Title: Tsp42Ee – Tetraspanin, Drosophila melanogaster

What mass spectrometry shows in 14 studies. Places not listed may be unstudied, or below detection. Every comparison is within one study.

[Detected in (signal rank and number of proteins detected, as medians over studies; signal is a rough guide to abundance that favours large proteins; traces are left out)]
prepupa [#420 of 6900 (1 study)]
larva [#750 of 5100 (2 studies, 350 to 1100)]
head [#900 of 5300 (3 studies, 650 to 1600)]
whole body [#1000 of 3100 (3 studies, 310 to 1800)]
female reproductive tract [#840 of 1700 (1 study)]
flight muscle [#1400 of 2200 (1 study)]
testis [#3200 of 5700 (1 study)]

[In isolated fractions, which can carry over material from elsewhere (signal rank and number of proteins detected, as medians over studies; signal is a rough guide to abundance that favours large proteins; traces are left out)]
L2-4 cells, membranes [#280 of 3900 (1 study)]
L2-4 cells, final pellet [#340 of 3300 (1 study)]
L2-4 cells, cytoplasm [#430 of 3300 (1 study)]
L2-4 cells, chromatin [#440 of 3400 (1 study)]
L2-4 cells, soluble nuclear extract [#470 of 3800 (1 study)]
S2 cells, lipid droplets [#680 of 4100 (1 study)]

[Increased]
whole third instar Drosophila melanogaster larvae; POLγ exonuclease-deficient mtDNA mutator vs tamas wild-type control: 1.7-fold (n=4)

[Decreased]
dissected guts of adult female Drosophila melanogaster; P. entomophila infection (16 h) vs uninfected: 1.8-fold (n=5)
whole third instar Drosophila melanogaster larvae; heterozygous atg2 mutation vs mtDNA mutator alone: 1.6-fold (n=4)
whole third instar Drosophila melanogaster larvae; heterozygous tim14 mutation vs mtDNA mutator alone: 1.7-fold (n=4)
Drosophila S2R+ cells; Fl(2)d knockdown vs lacZ control knockdown: 2.5-fold (n=4)